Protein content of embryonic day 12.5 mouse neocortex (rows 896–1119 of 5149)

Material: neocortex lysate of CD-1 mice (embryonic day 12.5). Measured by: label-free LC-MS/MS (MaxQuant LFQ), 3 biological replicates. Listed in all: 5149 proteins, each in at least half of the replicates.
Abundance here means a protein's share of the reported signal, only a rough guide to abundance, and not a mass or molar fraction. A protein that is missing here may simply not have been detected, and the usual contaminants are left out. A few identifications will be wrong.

Rank,Gene,Protein id,Share (%)
896,Rufy3,Q9D394,0.021
897,Psme3,P61290,0.021
898,Plxnb2,B2RXS4,0.021
899,Rpl22,P67984,0.021
900,Ddt,O35215,0.02
901,Ppme1,Q8BVQ5,0.02
902,Hadhb,Q99JY0,0.02
903,Wdr82,Q8BFQ4,0.02
904,Sdhb,Q9CQA3,0.02
905,Rtn4,Q99P72,0.02
906,Ctnna2,Q61301,0.02
907,Pfdn2,O70591,0.02
908,Pdap1,Q3UHX2,0.02
909,Sec24c,A0A286YDI8,0.02
910,Ncam1,P13595,0.02
911,Vps26b,Q8C0E2,0.02
912,Actn1,Q7TPR4,0.02
913,Alyref/Alyref2,O08583,0.02
914,Tjp1,P39447,0.02
915,Eps15l1,Q60902,0.02
916,Cul1,Q9WTX6,0.02
917,Rab2a,P53994,0.02
918,Aacs,Q9D2R0,0.02
919,Dcxr,Q91X52,0.02
920,Ube3a,O08759,0.02
921,Kif1a,P33173,0.02
922,Prpf31,Q8CCF0,0.02
923,Cdc42,P60766,0.02
924,Gps1,Q99LD4,0.02
925,Csnk2a1,Q60737,0.02
926,Dync1i2,O88487,0.02
927,Ppih,A2BGI8,0.02
928,Uba6,Q8C7R4,0.02
929,Ubqln1,Q8R317,0.02
930,Edc4,Q3UJB9,0.02
931,Fnbp1l,Q8K012,0.02
932,Atxn2l,Q7TQH0,0.02
933,Tubb6,Q922F4,0.02
934,Erp29,P57759,0.02
935,Immt,Q8CAQ8,0.019
936,Snrpf,P62307,0.019
937,Celf1,P28659,0.019
938,Oxsr1,Q6P9R2,0.019
939,Top1,Q04750,0.019
940,Gmfb,Q9CQI3,0.019
941,Rbm3,O89086,0.019
942,Sh3gl1,Q62419,0.019
943,Ptpn11,P35235,0.019
944,Kpna3,O35344,0.019
945,Snx3,O70492,0.019
946,Afdn,Q9QZQ1,0.019
947,Ythdf2,Q91YT7,0.019
948,Pbdc1,Q9D0B6,0.019
949,Raver1,Q9CW46,0.019
950,Cpsf1,Q9EPU4,0.019
951,Cul4b,A2A432,0.019
952,Mad2l1,Q9Z1B5,0.019
953,Ranbp3,Q9CT10,0.019
954,Crk,Q64010,0.019
955,Elavl3,Q60900,0.019
956,Kif21b,Q9QXL1,0.019
957,Gnao1,P18872,0.019
958,Rbm8a,Q9CWZ3,0.019
959,RO60,O08848,0.019
960,Isoc1,Q91V64,0.019
961,Srsf11,Q3UIX4,0.019
962,Rcn2,Q8BP92,0.019
963,Rpa3,Q9CQ71,0.019
964,Kif4,P33174,0.018
965,Ube2o,Q6ZPJ3,0.018
966,Ubr5,A0A2I3BQS6,0.018
967,Rpl17,Q9CPR4,0.018
968,Mdn1,J3QMC5,0.018
969,Iqgap1,Q9JKF1,0.018
970,Cul5,Q9D5V5,0.018
971,Papola,Q61183,0.018
972,Rpl34,Q9D1R9,0.018
973,Hnrnph3,D3Z3N4,0.018
974,Lasp1,Q61792,0.018
975,Arf4,P61750,0.018
976,Aimp2,Q8R010,0.018
977,Srp54,P14576,0.018
978,Uhrf1,Q8VDF2,0.018
979,Trmt112,Q9DCG9,0.018
980,Ckap4,Q8BMK4,0.018
981,Pfdn1,Q9CWM4,0.018
982,Fam193b,Q3U2K0,0.018
983,Nup133,Q8R0G9,0.018
984,Gtpbp1,O08582,0.018
985,Arhgef7,Q9ES28,0.018
986,Atp5f1c,Q91VR2,0.018
987,Igf2bp2,Q5SF07,0.018
988,Ptprf,A2A8L5,0.018
989,Rpl37a,P61514,0.018
990,Mbd3,Q9Z2D8,0.018
991,Snx1,Q9WV80,0.018
992,Trrap,A0A1D5RLL4,0.018
993,Ppil1,Q9D0W5,0.018
994,Gpc1,Q9QZF2,0.018
995,Timm13,P62075,0.018
996,Supt6h,Q62383,0.018
997,Rbm17,Q8JZX4,0.018
998,Hip1,Q8VD75,0.018
999,Rbm25,B2RY56,0.018
1000,Cars1,Q9ER72,0.018
1001,Wiz,F6ZBR8,0.018
1002,Rcn1,Q05186,0.018
1003,Cdc16,Q8R349,0.018
1004,Crip2,Q9DCT8,0.018
1005,Znf207,Q9JMD0,0.018
1006,Acp1,Q9D358,0.018
1007,Bud31,Q6PGH1,0.018
1008,Ak2,Q9WTP6,0.018
1009,Rps17,P63276,0.018
1010,Phpt1,Q9DAK9,0.018
1011,Akap9,E9QQ10,0.018
1012,Ipo4,Q8VI75,0.017
1013,Rbm4,Q8C7Q4,0.017
1014,Phf6,Q9D4J7,0.017
1015,Tle3,Q08122,0.017
1016,Tsn,Q62348,0.017
1017,Znf462,B1AWL2,0.017
1018,Glyr1,Q922P9,0.017
1019,Ago1,Q8CJG1,0.017
1020,Wdhd1,P59328,0.017
1021,Paf1,Q8K2T8,0.017
1022,Bclaf1,Q8K019,0.017
1023,Pea15,Q62048,0.017
1024,Tfg,Q9Z1A1,0.017
1025,Phf5a,P83870,0.017
1026,Alad,P10518,0.017
1027,Magoh,P61327,0.017
1028,Rnmt,Q9D0L8,0.017
1029,Pgm2,Q7TSV4,0.017
1030,Cops4,O88544,0.017
1031,Cntn2,Q61330,0.017
1032,Dync2h1,Q45VK7,0.017
1033,Srp68,Q8BMA6,0.017
1034,Csk,P41241,0.017
1035,Manf,Q9CXI5,0.017
1036,Oga,Q9EQQ9,0.017
1037,Pum1,Q80U78,0.017
1038,Fxr2,Q6P5B5,0.017
1039,Sumo1,P63166,0.017
1040,Ptpa,P58389,0.017
1041,Arhgap1,Q5FWK3,0.017
1042,Pbrm1,Q8BSQ9,0.017
1043,Ppp2r2a,Q6P1F6,0.017
1044,Dlst,Q9D2G2,0.016
1045,Snx6,Q6P8X1,0.016
1046,Rnpep,Q8VCT3,0.016
1047,Cdk11b,P24788,0.016
1048,Prpf4,Q9DAW6,0.016
1049,Cmpk1,Q9DBP5,0.016
1050,Pdhb,Q9D051,0.016
1051,Sec23ip,Q6NZC7,0.016
1052,Dctn3,Q9Z0Y1,0.016
1053,Gnaq,P21279,0.016
1054,Nampt,Q99KQ4,0.016
1055,Mesd,Q9ERE7,0.016
1056,Copg2,Q9QXK3,0.016
1057,Dkc1,Q9ESX5,0.016
1058,Prkra,Q9WTX2,0.016
1059,Eif5b,Q05D44,0.016
1060,Psmd4,O35226,0.016
1061,Hprt1,P00493,0.016
1062,Get3,O54984,0.016
1063,Ubtf,P25976,0.016
1064,Hectd1,Q69ZR2,0.016
1065,Psmg1,Q9JK23,0.016
1066,Rfc2,Q9WUK4,0.016
1067,Capn2,O08529,0.016
1068,Cdc73,Q8JZM7,0.016
1069,Coro1b,Q9WUM3,0.016
1070,Thoc2,B1AZI6,0.016
1071,Rab14,Q91V41,0.016
1072,Clta,O08585,0.016
1073,Cxadr,P97792,0.016
1074,Nt5dc2,A0A2I3BR81,0.016
1075,Twf1,Q91YR1,0.016
1076,Ppp4r3a,Q6P2K6,0.016
1077,Kif11,Q6P9P6,0.016
1078,Faf1,P54731,0.016
1079,Erlin2,Q8BFZ9,0.016
1080,Tsg101,Q61187,0.016
1081,Oat,P29758,0.016
1082,Mpst,Q99J99,0.016
1083,Cox5a,P12787,0.016
1084,Git1,Q68FF6,0.016
1085,Snrpc,Q62241,0.016
1086,Prrc2c,Q3TLH4,0.016
1087,Ncaph,Q8C156,0.016
1088,Cdc23,Q8BGZ4,0.016
1089,Plcg1,Q62077,0.016
1090,Ogdh,Z4YJV4,0.015
1091,Atp1a3,Q6PIC6,0.015
1092,Sart1,Q9Z315,0.015
1093,Lcp1,Q61233,0.015
1094,Cops3,O88543,0.015
1095,Ik,Q9Z1M8,0.015
1096,Usp10,P52479,0.015
1097,Ehmt1,Q5DW34,0.015
1098,Dnajc8,Q6NZB0,0.015
1099,Cstf3,Q99LI7,0.015
1100,Txndc5,Q91W90,0.015
1101,Mocs3,A2BDX3,0.015
1102,Rbm22,Q8BHS3,0.015
1103,Csnk2b,P67871,0.015
1104,Pdxdc1,Q99K01,0.015
1105,Tfrc,Q62351,0.015
1106,Luc7l3,Q5SUF2,0.015
1107,Eif3j2,Q66JS6,0.015
1108,Pdcd5,P56812,0.015
1109,Bag6,Q9Z1R2,0.015
1110,Dynll1,P63168,0.015
1111,Lsm6,P62313,0.015
1112,Dbnl,Q62418,0.015
1113,Urod,P70697,0.015
1114,Dnajc2,P54103,0.015
1115,Kif15,Q6P9L6,0.015
1116,Nmt1,O70310,0.015
1117,Gemin5,A2AFQ9,0.015
1118,Lrrc59,Q922Q8,0.015
1119,Sms,P97355,0.015